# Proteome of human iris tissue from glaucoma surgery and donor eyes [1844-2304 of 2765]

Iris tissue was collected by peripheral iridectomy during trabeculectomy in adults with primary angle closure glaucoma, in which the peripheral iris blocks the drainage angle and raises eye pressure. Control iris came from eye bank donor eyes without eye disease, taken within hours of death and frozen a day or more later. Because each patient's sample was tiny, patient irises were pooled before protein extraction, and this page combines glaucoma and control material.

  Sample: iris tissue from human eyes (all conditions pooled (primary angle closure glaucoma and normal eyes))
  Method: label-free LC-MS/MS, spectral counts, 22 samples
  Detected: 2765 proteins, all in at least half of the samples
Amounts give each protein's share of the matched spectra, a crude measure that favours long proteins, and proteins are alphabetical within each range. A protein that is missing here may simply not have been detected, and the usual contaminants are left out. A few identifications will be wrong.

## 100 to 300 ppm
Aldehyde dehydrogenase family 16 member A1 (ALDH16A1) [Q8IZ83]; Cytochrome c oxidase assembly factor 3 homolog, mitochondrial (COA3) [Q9Y2R0]; Diablo IAP-binding mitochondrial protein (DIABLO) [Q9NR28]; Developmentally-regulated GTP-binding protein 2 (DRG2) [P55039]; Gephyrin (GPHN) [Q9NQX3]; Heterogeneous nuclear ribonucleoprotein U-like protein 1 (HNRNPUL1) [Q9BUJ2]; Nucleoside diphosphate kinase 3 (NME3) [Q13232]; Serine/threonine-protein kinase PAK 2 (PAK2) [Q13177]; Protein tyrosine phosphatase type IVA 2 (PTP4A2) [Q12974]; Ras-related protein Rab-23 (RAB23) [Q9ULC3]; SH3 domain-binding glutamic acid-rich-like protein 3 (SH3BGRL3) [Q9H299]; Tetraspanin-10 (TSPAN10) [Q9H1Z9]; Thiosulfate sulfurtransferase (TST) [Q16762].

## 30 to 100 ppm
L-aminoadipate-semialdehyde dehydrogenase-phosphopantetheinyl transferase (AASDHPPT) [Q9NRN7]; Alpha-aminoadipic semialdehyde synthase, mitochondrial (AASS) [Q9UDR5]; 4-aminobutyrate aminotransferase, mitochondrial (ABAT) [P80404]; Bile salt export pump (ABCB11) [O95342]; Golgi resident protein GCP60 (ACBD3) [Q9H3P7]; Cytosolic acyl coenzyme A thioester hydrolase (ACOT7) [O00154]; Peroxisomal acyl-coenzyme A oxidase 2 (ACOX2) [Q99424]; Long-chain-fatty-acid--CoA ligase 4 (ACSL4) [O60488]; Beta-actin-like protein 2 (ACTBL2) [Q562R1]; Actin, gamma-enteric smooth muscle (ACTG2) [P63267].
Actin-related protein 10 (ACTR10) [Q9NZ32]; Adenosine kinase (ADK) [P55263]; Adenylosuccinate synthetase isozyme 1 (ADSS1) [Q8N142]; Protein argonaute-1 (AGO1/AGO2/AGO3/…) [Q9UL18]; Activator of 90 kDa heat shock protein ATPase homolog 1 (AHSA1) [O95433]; Allograft inflammatory factor 1-like (AIF1L) [Q9BQI0]; Protein AMBP (AMBP) [P02760]; Anoctamin-10 (ANO10) [Q9NW15]; Aminopeptidase N (ANPEP) [P15144]; AP-3 complex subunit sigma-1 (AP3S1) [Q92572].
Serum amyloid P-component (APCS) [P02743]; Apolipoprotein B-100 (APOB) [P04114]; DNA dC->dU-editing enzyme APOBEC-3C (APOBEC3C/APOBEC3D/APOBEC3F) [Q9NRW3]; MICOS complex subunit MIC26 (APOO) [Q9BUR5]; Amyloid-beta precursor protein (APP) [P05067]; ADP-ribosylation factor 5 (ARF5) [P84085]; ADP-ribosylation factor GTPase-activating protein 1 (ARFGAP1) [Q8N6T3]; Rho guanine nucleotide exchange factor 17 (ARHGEF17) [Q96PE2]; ADP-ribosylation factor-like protein 15 (ARL15) [Q9NXU5]; ADP-ribosylation factor-like protein 2 (ARL2) [P36404].
Armadillo repeat-containing protein 10 (ARMC10) [Q8N2F6]; Armadillo repeat-containing X-linked protein 1 (ARMCX1) [Q9P291]; Damage-control phosphatase ARMT1 (ARMT1) [Q9H993]; Actin-related protein 2/3 complex subunit 5 (ARPC5) [O15511]; Actin-related protein 2/3 complex subunit 5-like protein (ARPC5L) [Q9BPX5]; Arylsulfatase B (ARSB) [P15848]; Argininosuccinate lyase (ASL) [P04424]; Aspartoacylase (ASPA) [P45381]; Ubiquitin-like modifier-activating enzyme ATG7 (ATG7) [O95352]; Atlastin-1 (ATL1) [Q8WXF7].
Endoplasmic reticulum transmembrane helix translocase (ATP13A1) [Q9HD20]; Sodium/potassium-transporting ATPase subunit alpha-3 (ATP1A3) [P13637]; Phospholipid-transporting ATPase IA (ATP8A1) [Q9Y2Q0]; Beta-1,3-glucosyltransferase (B3GLCT) [Q6Y288]; B-cell receptor-associated protein 29 (BCAP29) [Q9UHQ4]; Biogenesis of lysosome-related organelles complex 1 subunit 1 (BLOC1S1) [P78537]; Protein BRICK1 (BRK1) [Q8WUW1]; BRO1 domain-containing protein BROX (BROX) [Q5VW32]; Transcription factor BTF3 (BTF3) [P20290]; Transcription factor BTF3 homolog 4 (BTF3L4) [Q96K17].
Protein BUD31 homolog (BUD31) [P41223]; Basic leucine zipper and W2 domain-containing protein 1 (BZW1) [BZW1_HUMAN]; Complement C4-B (C4B) [P0C0L5]; Queuosine salvage protein (C9orf64) [QSPP_HUMAN]; Calcium-binding protein 39 (CAB39) [Q9Y376]; Cell adhesion molecule 2 (CADM2) [Q8N3J6]; Caprin-1 (CAPRIN1) [Q14444]; Calcyphosin (CAPS) [Q13938]; Calcium-regulated heat-stable protein 1 (CARHSP1) [Q9Y2V2]; Caveolin-2 (CAV2) [P51636].
Cell division cycle and apoptosis regulator protein 1 (CCAR1) [Q8IX12]; Coiled-coil domain-containing protein 93 (CCDC93) [Q567U6]; Copper chaperone for superoxide dismutase (CCS) [O14618]; CD99 antigen (CD99) [P14209]; Cadherin-11 (CDH11) [P55287]; Cadherin-13 (CDH13) [P55290]; Cyclin-dependent kinase 5 (CDK5) [Q00535]; Ceramide synthase 4 (CERS4) [Q9HA82]; Cingulin-like protein 1 (CGNL1) [Q0VF96]; Charged multivesicular body protein 6 (CHMP6) [Q96FZ7].
Cytoskeleton-associated protein 5 (CKAP5) [Q14008]; Creatine kinase M-type (CKM) [P06732]; CLIP-associating protein 2 (CLASP2) [O75122]; Calponin-2 (CNN2) [Q99439]; Ciliary neurotrophic factor receptor subunit alpha (CNTFR) [P26992]; Collagen alpha-1(XXI) chain (COL21A1) [Q96P44]; Collagen type IV alpha-3-binding protein (COL4A3BP) [C43BP_HUMAN]; Collagen alpha-5(IV) chain (COL4A5) [P29400]; COMM domain-containing protein 2 (COMMD2) [Q86X83]; COMM domain-containing protein 9 (COMMD9) [Q9P000].
COP9 signalosome complex subunit 8 (COPS8) [Q99627]; Coatomer subunit zeta-1 (COPZ1) [P61923]; Ubiquinone biosynthesis protein COQ9, mitochondrial (COQ9) [O75208]; Coactosin-like protein (COTL1) [Q14019]; Cytochrome c oxidase copper chaperone (COX17) [Q14061]; Cytochrome c oxidase assembly protein COX20, mitochondrial (COX20) [Q5RI15]; Cytochrome c oxidase subunit 7A-related protein, mitochondrial (COX7A2L) [COX7R_HUMAN]; Cleavage and polyadenylation specificity factor subunit 6 (CPSF6) [Q16630]; Cleavage and polyadenylation specificity factor subunit 7 (CPSF7) [Q8N684]; Cysteine-rich protein 2 (CRIP2) [P52943].
Rootletin (CROCC) [Q5TZA2]; Cartilage acidic protein 1 (CRTAC1) [Q9NQ79]; Alpha-crystallin A chain (CRYAA) [P02489]; Cold shock domain-containing protein E1 (CSDE1) [O75534]; CTP synthase 1 (CTPS1) [P17812]; CTP synthase 2 (CTPS2) [Q9NRF8]; Lysosomal protective protein (CTSA) [P10619]; Cathepsin G (CTSG) [P08311]; Procathepsin L (CTSL) [P07711]; Cullin-4A (CUL4A/CUL4B) [Q13619].
Cullin-5 (CUL5) [Q93034]; Cytochrome P450 20A1 (CYP20A1) [Q6UW02]; Lanosterol 14-alpha demethylase (CYP51A1) [Q16850]; Cysteine-rich and transmembrane domain-containing protein 1 (CYSTM1) [Q9H1C7]; Dopamine beta-hydroxylase (DBH) [P09172]; Acyl-CoA-binding protein (DBI) [P07108]; Lipoamide acyltransferase component of branched-chain alpha-keto acid dehydrogenase complex, mitochondrial (DBT) [P11182]; Dynactin subunit 3 (DCTN3) [O75935]; Dynactin subunit 5 (DCTN5) [Q9BTE1]; D-glutamate cyclase, mitochondrial (DGLUCY) [Q7Z3D6].
Dehydrogenase/reductase SDR family member 4 (DHRS4) [Q9BTZ2]; DnaJ homolog subfamily B member 11 (DNAJB11) [Q9UBS4]; DnaJ homolog subfamily C member 8 (DNAJC8) [O75937]; Dedicator of cytokinesis protein 1 (DOCK1) [Q14185]; Developmentally-regulated GTP-binding protein 1 (DRG1) [Q9Y295]; Down syndrome critical region protein 3 (DSCR3) [DSCR3_HUMAN]; Dystonin (DST) [Q03001]; Endothelin-converting enzyme 1 (ECE1) [P42892]; Enoyl-CoA hydratase domain-containing protein 3, mitochondrial (ECHDC3) [Q96DC8]; EF-hand domain-containing protein D2 (EFHD2) [Q96C19].
EH domain-binding protein 1-like protein 1 (EHBP1L1) [Q8N3D4]; Eukaryotic translation initiation factor 1A, X-chromosomal (EIF1AX/EIF1AY) [P47813]; Eukaryotic translation initiation factor 3 subunit J (EIF3J) [O75822]; Endoplasmic reticulum membrane protein complex subunit 7 (EMC7) [Q9NPA0]; Echinoderm microtubule-associated protein-like 4 (EML4) [Q9HC35]; Alpha-endosulfine (ENSA) [O43768]; EPM2A-interacting protein 1 (EPM2AIP1) [Q7L775]; Erbin (ERBIN) [Q96RT1]; Enhancer of rudimentary homolog (ERH) [P84090]; Exocyst complex component 5 (EXOC5) [O00471].
Exocyst complex component 7 (EXOC7) [Q9UPT5]; Junctional adhesion molecule A (F11R) [Q9Y624]; Protein FAM210B, mitochondrial (FAM210B) [Q96KR6]; Protein FAM49B (FAM49B) [FA49B_HUMAN]; Ubiquitin-like FUBI-ribosomal protein eS30 fusion protein (FAU) [P62861]; F-box/LRR-repeat protein 20 (FBXL20) [Q96IG2]; IgG receptor FcRn large subunit p51 (FCGRT) [P55899]; Peptidyl-prolyl cis-trans isomerase FKBP10 (FKBP10) [Q96AY3]; Formin-like protein 2 (FMNL2/FMNL3) [Q96PY5]; Far upstream element-binding protein 3 (FUBP3) [Q96I24].
Tissue alpha-L-fucosidase (FUCA1) [P04066]; L-fucose kinase (FUK) [FUK_HUMAN]; RNA-binding protein FUS (FUS) [P35637]; Gamma-aminobutyric acid receptor-associated protein-like 2 (GABARAPL2) [P60520]; Galactose-3-O-sulfotransferase 3 (GAL3ST3) [Q96A11]; Galactose-1-phosphate uridylyltransferase (GALT) [P07902]; Glyceraldehyde-3-phosphate dehydrogenase, testis-specific (GAPDHS) [O14556]; Glutamine amidotransferase-like class 1 domain-containing protein 1 (GATD1) [Q8NB37]; Guanylate-binding protein 1 (GBP1/GBP2) [P32455]; Grancalcin (GCA) [P28676].
Ganglioside-induced differentiation-associated protein 1 (GDAP1) [Q8TB36]; GDP-L-fucose synthase (GFUS) [Q13630]; Glutathione hydrolase 1 proenzyme (GGT1/GGT2P/GGT3P) [P19440]; Glycosylated lysosomal membrane protein (GLMP) [Q8WWB7]; Ganglioside GM2 activator (GM2A) [P17900]; Glia maturation factor beta (GMFB) [P60983]; Mannose-1-phosphate guanylyltransferase regulatory subunit alpha (GMPPA) [Q96IJ6]; Guanine nucleotide-binding protein G(i) subunit alpha-1 (GNAI1) [P63096]; Guanine nucleotide-binding protein G(I)/G(S)/G(O) subunit gamma-2 (GNG2) [P59768]; Guanine nucleotide-binding protein-like 1 (GNL1) [P36915].
Golgi integral membrane protein 4 (GOLIM4) [O00461]; Vesicle transport protein GOT1B (GOLT1B) [Q9Y3E0]; Golgi reassembly-stacking protein 2 (GORASP2) [Q9H8Y8]; Golgi SNAP receptor complex member 2 (GOSR2) [O14653]; Golgi pH regulator A (GPR89A/GPR89B) [B7ZAQ6]; Probable glutathione peroxidase 8 (GPX8) [Q8TED1]; Glutathione S-transferase Mu 4 (GSTM4) [Q03013]; Glutathione S-transferase theta-2 (GSTT2/GSTT2B) [P0CG29]; Guanylate kinase (GUK1) [Q16774]; Histone H1.2 (H1-2) [P16403].
Host cell factor 1 (HCFC1) [P51610]; Hepatoma-derived growth factor-related protein 2 (HDGFL2) [Q7Z4V5]; Hepatoma-derived growth factor-related protein 3 (HDGFL3) [Q9Y3E1]; Haloacid dehalogenase-like hydrolase domain-containing protein 3 (HDHD3) [Q9BSH5]; HLA class II histocompatibility antigen, DP alpha 1 chain (HLA-DPA1) [P20036]; Signal peptide peptidase (HM13) [Q8TCT9]; High mobility group protein B2 (HMGB2) [P26583]; High mobility group nucleosome-binding domain-containing protein 5 (HMGN5) [P82970]; Heme oxygenase 2 (HMOX2) [P30519]; Heterogeneous nuclear ribonucleoprotein A0 (HNRNPA0) [Q13151].
Heterogeneous nuclear ribonucleoprotein A/B (HNRNPAB) [Q99729]; 4-hydroxy-2-oxoglutarate aldolase, mitochondrial (HOGA1) [Q86XE5]; 4-hydroxyphenylpyruvate dioxygenase-like protein (HPDL) [Q96IR7]; 11-beta-hydroxysteroid dehydrogenase 1 (HSD11B1) [P28845]; Serine protease HTRA2, mitochondrial (HTRA2) [O43464]; Voltage-gated hydrogen channel 1 (HVCN1) [Q96D96]; Interferon-induced transmembrane protein 1 (IFITM1/IFITM2/IFITM3) [P13164]; Interferon-induced transmembrane protein 3 (IFITM3) [Q01628]; Immunoglobulin heavy constant gamma 4 (IGHG4) [P01861]; Immunoglobulin lambda-1 light chain (IGLC1/IGLC2/IGLC3/…) [P0DOX8].
Immunoglobulin lambda constant 2 (IGLC2/IGLC3) [P0DOY2]; Inositol polyphosphate-5-phosphatase A (INPP5A) [Q14642]; Intersectin-1 (ITSN1) [Q15811]; Importin subunit alpha-4 (KPNA3) [O00505]; Importin subunit alpha-7 (KPNA6) [O60684]; Kynurenine--oxoglutarate transaminase 3 (KYAT3) [Q6YP21]; Neural cell adhesion molecule L1 (L1CAM) [P32004]; LIM domain and actin-binding protein 1 (LIMA1) [Q9UHB6]; Lethal(2) giant larvae protein homolog 1 (LLGL1) [Q15334]; Lysophospholipid acyltransferase 5 (LPCAT3) [Q6P1A2].
Acyl-CoA:lysophosphatidylglycerol acyltransferase 1 (LPGAT1) [Q92604]; Leucine-rich repeat-containing protein 57 (LRRC57) [Q8N9N7]; Leucine-rich repeat flightless-interacting protein 1 (LRRFIP1) [Q32MZ4]; U6 snRNA-associated Sm-like protein LSm3 (LSM3) [P62310]; U6 snRNA-associated Sm-like protein LSm6 (LSM6) [P62312]; Protein LZIC (LZIC) [Q8WZA0]; Leucine zipper transcription factor-like protein 1 (LZTFL1) [Q9NQ48]; Protein mago nashi homolog 2 (MAGOHB/MAGOH) [Q96A72]; Alpha-mannosidase 2C1 (MAN2C1) [Q9NTJ4]; Dual specificity mitogen-activated protein kinase kinase 1 (MAP2K1/MAP2K2) [Q02750].
Mitochondrial antiviral-signaling protein (MAVS) [Q7Z434]; Methylcrotonoyl-CoA carboxylase subunit alpha, mitochondrial (MCCC1) [Q96RQ3]; Methylcrotonoyl-CoA carboxylase beta chain, mitochondrial (MCCC2) [Q9HCC0]; NADP-dependent malic enzyme (ME1) [P48163]; Lysosomal dipeptide transporter MFSD1 (MFSD1) [Q9H3U5]; Matrix Gla protein (MGP) [P08493]; Microsomal glutathione S-transferase 2 (MGST2) [Q99735]; Corrinoid adenosyltransferase MMAB (MMAB) [Q96EY8]; MOB kinase activator 1A (MOB1A/MOB1B) [Q9H8S9]; Myelin protein P0 (MPZ) [P25189].
Double-strand break repair protein MRE11 (MRE11) [P49959]; Large ribosomal subunit protein uL11m (MRPL11) [Q9Y3B7]; Large ribosomal subunit protein mL37 (MRPL37) [Q9BZE1]; Large ribosomal subunit protein mL38 (MRPL38) [Q96DV4]; Large ribosomal subunit protein mL39 (MRPL39) [Q9NYK5]; Large ribosomal subunit protein mL49 (MRPL49) [Q13405]; Small ribosomal subunit protein mS23 (MRPS23) [Q9Y3D9]; Small ribosomal subunit protein mS27 (MRPS27) [Q92552]; NADH-ubiquinone oxidoreductase chain 4 (MT-ND4) [P03905]; Metallothionein-3 (MT3) [P25713].
Mitochondrial fission regulator 1-like (MTFR1L) [Q9H019]; Metaxin-1 (MTX1) [Q13505]; MYG1 exonuclease (MYG1) [Q9HB07]; Unconventional myosin-XVIIIa (MYO18A) [Q92614]; Myocilin (MYOC) [Q99972]; NAD kinase 2, mitochondrial (NADK2) [NAKD2_HUMAN]; Asparaginyl-tRNA synthetase (NARS2) [Q96I59]; NADH dehydrogenase [ubiquinone] 1 alpha subcomplex subunit 12 (NDUFA12) [Q9UI09]; NADH dehydrogenase [ubiquinone] 1 beta subcomplex subunit 3 (NDUFB3) [O43676]; NADH dehydrogenase [ubiquinone] 1 beta subcomplex subunit 7 (NDUFB7) [P17568].
NADH dehydrogenase [ubiquinone] 1 subunit C2 (NDUFC2/NDUFC2-KCTD14) [O95298]; NADH dehydrogenase [ubiquinone] iron-sulfur protein 4, mitochondrial (NDUFS4) [O43181]; NADH dehydrogenase [ubiquinone] iron-sulfur protein 7, mitochondrial (NDUFS7) [O75251]; Nectin-2 (NECTIN2) [Q92692]; Neurofilament heavy polypeptide (NEFH) [P12036]; Neudesin (NENF) [Q9UMX5]; Nexilin (NEXN) [Q0ZGT2]; Nuclear factor NF-kappa-B p105 subunit (NFKB1) [P19838]; Cysteine desulfurase (NFS1) [Q9Y697]; Na(+)/H(+) exchange regulatory cofactor NHE-RF2 (NHERF2) [Q15599].
H/ACA ribonucleoprotein complex subunit 2 (NHP2) [Q9NX24]; Nucleoside diphosphate kinase B (NME2) [P22392]; Glycylpeptide N-tetradecanoyltransferase 1 (NMT1) [P30419]; Nucleolar protein 3 (NOL3) [O60936]; NPC intracellular cholesterol transporter 1 (NPC1) [O15118]; Nurim (NRM) [Q8IXM6]; RNA cytosine C(5)-methyltransferase NSUN2 (NSUN2) [Q08J23]; Nuclear pore glycoprotein p62 (NUP62) [P37198]; Protein O-GlcNAcase (OGA) [O60502]; Optineurin (OPTN) [Q96CV9].
Alpha-1-acid glycoprotein 1 (ORM1) [P02763]; Osteoclast-stimulating factor 1 (OSTF1) [Q92882]; Prolyl 3-hydroxylase 1 (P3H1) [Q32P28]; Phosphofurin acidic cluster sorting protein 1 (PACS1) [Q6VY07]; Paralemmin-1 (PALM) [O75781]; PEST proteolytic signal-containing nuclear protein (PCNP) [Q8WW12]; Programmed cell death protein 5 (PDCD5) [O14737]; PDZ and LIM domain protein 4 (PDLIM4) [P50479]; [Pyruvate dehydrogenase [acetyl-transferring]]-phosphatase 1, mitochondrial (PDP1) [Q9P0J1]; Sister chromatid cohesion protein PDS5 homolog B (PDS5B) [Q9NTI5].
Protein pelota homolog (PELO) [Q9BRX2]; Peroxisomal membrane protein 11B (PEX11B) [O96011]; Phosphoglycerate mutase 2 (PGAM2) [P15259]; GPI-anchor transamidase component PIGS (PIGS) [Q96S52]; Peptidyl-prolyl cis-trans isomerase NIMA-interacting 1 (PIN1) [Q13526]; Phosphatidylinositol 5-phosphate 4-kinase type-2 alpha (PIP4K2A) [P48426]; Phosphatidylinositol 5-phosphate 4-kinase type-2 gamma (PIP4K2C) [Q8TBX8]; Type 1 phosphatidylinositol 4,5-bisphosphate 4-phosphatase (PIP4P1) [Q86T03]; Type 2 phosphatidylinositol 4,5-bisphosphate 4-phosphatase (PIP4P2) [Q8N4L2]; PITH domain-containing protein 1 (PITHD1) [Q9GZP4].
Phosphatidylinositol transfer protein alpha isoform (PITPNA) [Q00169]; Phospholipase A-2-activating protein (PLAA) [Q9Y263]; 1-phosphatidylinositol 4,5-bisphosphate phosphodiesterase delta-3 (PLCD3) [Q8N3E9]; Phospholipase D1 (PLD1) [Q13393]; Pyridoxal phosphate homeostasis protein (PLPBP) [O94903]; Plexin domain-containing protein 2 (PLXDC2) [Q6UX71]; Xaa-Arg dipeptidase (PM20D2) [Q8IYS1]; Mitochondrial-processing peptidase subunit beta (PMPCB) [O75439]; Phosphomevalonate kinase (PMVK) [Q15126]; Purine nucleoside phosphorylase (PNP) [P00491].
GDP-fucose protein O-fucosyltransferase 1 (POFUT1) [Q9H488]; DNA-directed RNA polymerase II subunit RPB2 (POLR2B) [P30876]; Protein phosphatase methylesterase 1 (PPME1) [Q9Y570]; Protein phosphatase 1 regulatory subunit 12C (PPP1R12C) [Q9BZL4]; Serine/threonine-protein phosphatase 2A 56 kDa regulatory subunit delta isoform (PPP2R5D) [Q14738]; Protein phosphatase 3 catalytic subunit alpha (PPP3CA/PPP3CB) [Q08209]; Calcineurin subunit B type 1 (PPP3R1) [P63098]; Serine/threonine-protein phosphatase 5 (PPP5C) [P53041]; Prolactin regulatory element-binding protein (PREB) [PREB_HUMAN]; 5'-AMP-activated protein kinase catalytic subunit alpha-1 (PRKAA1) [Q13131].
Protein kinase C alpha type (PRKCA) [P17252]; Proteasome subunit beta type-10 (PSMB10) [P40306]; Proteasome subunit beta type-9 (PSMB9) [P28065]; 26S proteasome non-ATPase regulatory subunit 14 (PSMD14) [O00487]; N-acetyltaurine hydrolase (PTER) [Q96BW5]; Prostaglandin E synthase 3 (PTGES3) [Q15185]; Prostacyclin synthase (PTGIS) [Q16647]; Tyrosine-protein phosphatase non-receptor type 1 (PTPN1) [P18031]; Tyrosine-protein phosphatase non-receptor type 11 (PTPN11) [Q06124]; Receptor-type tyrosine-protein phosphatase alpha (PTPRA) [P18433].
Receptor-type tyrosine-protein phosphatase gamma (PTPRG) [P23470]; Partner of Y14 and mago (PYM1) [Q9BRP8]; Ras-related protein Rab-24 (RAB24) [Q969Q5]; Ras-related protein Rab-7L1 (RAB29) [O14966]; Ras-related protein Rab-35 (RAB35) [Q15286]; Ras-related protein Rab-4A (RAB4A) [P20338]; Rab-like protein 3 (RABL3) [Q5HYI8]; Ras-related C3 botulinum toxin substrate 2 (RAC2) [P15153]; Ran-specific GTPase-activating protein (RANBP1) [P43487]; Retinoic acid receptor responder protein 2 (RARRES2) [Q99969].
Histone-binding protein RBBP7 (RBBP7) [Q16576]; RNA-binding protein 25 (RBM25) [P49756]; Retinol dehydrogenase 10 (RDH10) [Q8IZV5]; ATP-dependent DNA helicase Q1 (RECQL) [P46063]; Receptor expression-enhancing protein 6 (REEP6) [Q96HR9]; Mitochondrial Rho GTPase 2 (RHOT2) [Q8IXI1]; Regulator of microtubule dynamics protein 1 (RMDN1) [Q96DB5]; Regulator of microtubule dynamics protein 2 (RMDN2) [Q96LZ7]; Rho-associated protein kinase 2 (ROCK2) [O75116]; Replication protein A 32 kDa subunit (RPA2) [P15927].
Replication protein A 14 kDa subunit (RPA3) [P35244]; Large ribosomal subunit protein eL19 (RPL19) [P84098]; Ribosomal protein uL24-like (RPL26L1/RPL26) [Q9UNX3]; Large ribosomal subunit protein eL29 (RPL29) [P47914]; Large ribosomal subunit protein eL32 (RPL32) [P62910]; Large ribosomal subunit protein eL36 (RPL36) [Q9Y3U8]; Large ribosomal subunit protein eL43 (RPL37A) [P61513]; Large ribosomal subunit protein eL38 (RPL38) [P63173]; Regulation of nuclear pre-mRNA domain-containing protein 1B (RPRD1B) [Q9NQG5]; Small ribosomal subunit protein eS24 (RPS24) [P62847].
Small ribosomal subunit protein eS25 (RPS25) [P62851]; Small ribosomal subunit protein eS26 (RPS26) [P62854]; Ribosomal protein S6 kinase alpha-3 (RPS6KA3/RPS6KA6/MAST4) [P51812]; Ras-related protein R-Ras2 (RRAS2) [P62070]; Protein S100-A16 (S100A16) [Q96FQ6]; SUMO-activating enzyme subunit 1 (SAE1) [Q9UBE0]; Sarcosine dehydrogenase, mitochondrial (SARDH) [Q9UL12]; SAP domain-containing ribonucleoprotein (SARNP) [P82979]; Protein scribble homolog (SCRIB) [Q14160]; Epimerase family protein SDR39U1 (SDR39U1) [Q9NRG7].
Signal peptidase complex catalytic subunit SEC11A (SEC11A) [P67812]; SEC23-interacting protein (SEC23IP) [Q9Y6Y8]; Protein transport protein Sec61 subunit alpha isoform 1 (SEC61A1) [P61619]; Protein transport protein Sec61 subunit beta (SEC61B) [P60468]; Nucleoporin SEH1 (SEH1L) [Q96EE3]; Septin-6 (SEPTIN6) [Q14141]; Splicing factor 1 (SF1) [Q15637]; Splicing factor 3B subunit 6 (SF3B6) [Q9Y3B4]; Sialate O-acetylesterase (SIAE) [Q9HAT2]; Monocarboxylate transporter 1 (SLC16A1) [P53985].
Sialin (SLC17A5) [Q9NRA2]; Zinc transporter SLC39A7 (SLC39A7) [Q92504]; Choline transporter-like protein 1 (SLC44A1) [Q8WWI5]; Choline transporter-like protein 2 (SLC44A2) [Q8IWA5]; Sodium- and chloride-dependent glycine transporter 1 (SLC6A9) [P48067]; WD40 repeat-containing protein SMU1 (SMU1) [Q2TAY7]; U1 small nuclear ribonucleoprotein A (SNRPA) [P09012]; Putative small nuclear ribonucleoprotein G-like protein 15 (SNRPGP15/SNRPG) [A8MWD9]; Sorting nexin-12 (SNX12) [Q9UMY4]; Sorting nexin-27 (SNX27) [Q96L92].
Sterol O-acyltransferase 1 (SOAT1) [P35610]; C-Jun-amino-terminal kinase-interacting protein 4 (SPAG9) [O60271]; Serine palmitoyltransferase 1 (SPTLC1) [O15269]; Proto-oncogene tyrosine-protein kinase Src (SRC/YES1) [P12931]; Sushi repeat-containing protein SRPX2 (SRPX2) [O60687]; Serrate RNA effector molecule homolog (SRRT) [Q9BXP5]; Serine/arginine-rich splicing factor 5 (SRSF5) [Q13243]; Serine/arginine-rich splicing factor 6 (SRSF6) [Q13247]; Serine/arginine-rich splicing factor 7 (SRSF7) [Q16629]; Single-stranded DNA-binding protein, mitochondrial (SSBP1) [Q04837].
Soluble scavenger receptor cysteine-rich domain-containing protein SSC5D (SSC5D) [A1L4H1]; FACT complex subunit SSRP1 (SSRP1) [Q08945]; Signal transducer and activator of transcription 5A (STAT5A) [P42229]; Inactive C-alpha-formylglycine-generating enzyme 2 (SUMF2) [Q8NBJ7]; Switch-associated protein 70 (SWAP70) [Q9UH65]; Synaptogyrin-1 (SYNGR1) [O43759]; Synaptogyrin-2 (SYNGR2) [O43760]; Synaptopodin (SYNPO) [Q8N3V7]; Synaptoporin (SYNPR) [Q8TBG9]; Synaptophysin-like protein 1 (SYPL1) [Q16563].
Transforming acidic coiled-coil-containing protein 1 (TACC1) [O75410]; Antigen peptide transporter 2 (TAP2) [Q03519]; Tax1-binding protein 3 (TAX1BP3) [O14907]; Tubulin-folding cofactor B (TBCB) [Q99426]; Transcription elongation factor A protein 1 (TCEA1/TCEA2) [P23193]; Transcription factor A, mitochondrial (TFAM) [Q00059]; Transcription factor AP-2-alpha (TFAP2A/TFAP2B/TFAP2E) [P05549]; Tissue factor pathway inhibitor 2 (TFPI2) [P48307]; Thrombospondin-1 (THBS1) [P07996]; THUMP domain-containing protein 1 (THUMPD1) [Q9NXG2].
Thymocyte nuclear protein 1 (THYN1) [Q9P016]; Mitochondrial import inner membrane translocase subunit Tim13 (TIMM13) [Q9Y5L4]; Complex I assembly factor TIMMDC1, mitochondrial (TIMMDC1) [Q9NPL8]; Tight junction protein 2 (TJP2) [Q9UDY2]; Thymidine kinase 2, mitochondrial (TK2) [O00142]; Transmembrane emp24 domain-containing protein 1 (TMED1) [Q13445]; Transmembrane emp24 domain-containing protein 5 (TMED5) [Q9Y3A6]; Voltage-gated monoatomic cation channel TMEM109 (TMEM109) [Q9BVC6]; Transmembrane protein 120A (TMEM120A) [T120A_HUMAN]; Protein kish-A (TMEM167A) [Q8TBQ9].
Transmembrane protein 192 (TMEM192) [Q8IY95]; Transmembrane protein 205 (TMEM205) [Q6UW68]; Transmembrane protein 256 (TMEM256) [Q8N2U0]; Cell cycle control protein 50A (TMEM30A) [Q9NV96]; Transmembrane protein 50B (TMEM50B) [P56557]; Trimethyllysine dioxygenase, mitochondrial (TMLHE) [Q9NVH6]; TOM1-like protein 2 (TOM1L2) [Q6ZVM7]; Mitochondrial import receptor subunit TOM40 homolog (TOMM40) [O96008]; Tumor protein D52 (TPD52) [P55327]; Tubulin polymerization-promoting protein family member 3 (TPPP3) [Q9BW30].
Trafficking protein particle complex subunit 3 (TRAPPC3) [O43617]; Tripartite motif-containing protein 2 (TRIM2) [Q9C040]; Translocator protein (TSPO) [P30536]; Titin (TTN) [Q8WZ42]; Twinfilin-1 (TWF1) [Q12792]; Thioredoxin (TXN) [P10599]; Thioredoxin domain-containing protein 12 (TXNDC12) [O95881]; Thioredoxin-interacting protein (TXNIP) [Q9H3M7]; NEDD8-activating enzyme E1 catalytic subunit (UBA3) [Q8TBC4]; Ubiquitin-conjugating enzyme E2 K (UBE2K) [P61086].
Nucleolar transcription factor 1 (UBTF) [P17480]; Ubiquitin carboxyl-terminal hydrolase isozyme L5 (UCHL5) [Q9Y5K5]; Ubiquitin-fold modifier-conjugating enzyme 1 (UFC1) [Q9Y3C8]; Ubiquitin recognition factor in ER-associated degradation protein 1 (UFD1) [Q92890]; Ubiquitin-fold modifier 1 (UFM1) [P61960]; Cytochrome b-c1 complex subunit 9 (UQCR10) [Q9UDW1]; Ubiquitin carboxyl-terminal hydrolase 9X (USP9X) [Q93008]; Vesicle-associated membrane protein 7 (VAMP7) [P51809]; Intermembrane lipid transfer protein VPS13A (VPS13A) [Q96RL7]; WASH complex subunit 4 (WASHC4) [Q2M389].
WD repeat-containing protein 37 (WDR37) [Q9Y2I8]; WD repeat-containing protein 91 (WDR91) [A4D1P6]; Serine/threonine-protein kinase WNK2 (WNK2) [Q9Y3S1]; 5'-3' exoribonuclease 2 (XRN2) [Q9H0D6]; Synaptobrevin homolog YKT6 (YKT6) [O15498]; Zinc finger CCCH-type antiviral protein 1 (ZC3HAV1) [Q7Z2W4]; CAAX prenyl protease 1 homolog (ZMPSTE24) [O75844]; Zinc finger protein 512 (ZNF512) [Q96ME7].